**Polar metabolite changes in human K562 cells given inosine under mild folate depletion**

Human K562 erythroleukemia cells grown for 48 hours in low-folate (100 nM) RPMI were given 100 µM inosine and compared with vehicle-treated cells. Folate shortage slows de novo purine synthesis at its folate-dependent formylation steps. Inosine can bypass this block by being salvaged to IMP via hypoxanthine.

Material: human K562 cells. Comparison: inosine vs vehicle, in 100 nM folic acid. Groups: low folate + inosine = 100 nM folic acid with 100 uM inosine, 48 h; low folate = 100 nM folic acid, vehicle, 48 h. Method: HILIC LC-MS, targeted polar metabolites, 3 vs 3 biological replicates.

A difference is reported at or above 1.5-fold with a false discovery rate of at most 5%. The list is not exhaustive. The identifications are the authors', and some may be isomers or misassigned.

Of 89 compounds compared, 11 were higher and 7 lower in “low folate + inosine” than in “low folate”.

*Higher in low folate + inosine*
Hypoxanthine: 1000×, q=4e-10; Carbamoylaspartic acid: 18×, q=2e-09; Glycerophosphocholine: 2.8×, q=6e-07; dATP: 2.7×, q=0.0007; N-Acetylmethionine: 2.3×, q=5e-06; dCTP: 1.9×, q=0.01; Dihydroxyacetone phosphate: 1.8×, q=8e-05; ADP: 1.8×, q=0.003; Pyruvic acid: 1.7×, q=0.0003; ATP: 1.6×, q=0.02; Glycerol 3-phosphate: 1.5×, q=8e-05.

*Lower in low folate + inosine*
PRPP: 36×, q=1e-09; Ribose 1-phosphate: 9.5×, q=3e-08; UTP: 2.4×, q=0.001; UDP: 2.2×, q=1e-05; Phosphoethanolamine: 1.7×, q=0.0001; CTP: 1.7×, q=0.02; UMP: 1.6×, q=0.0005.

PRPP, the shared substrate of de novo purine synthesis and purine salvage, drops about 36-fold, while hypoxanthine and adenine nucleotides rise. Carbamoylaspartic acid accumulates while UMP, UDP, UTP and CTP fall, so pyrimidine synthesis appears restrained downstream of this step.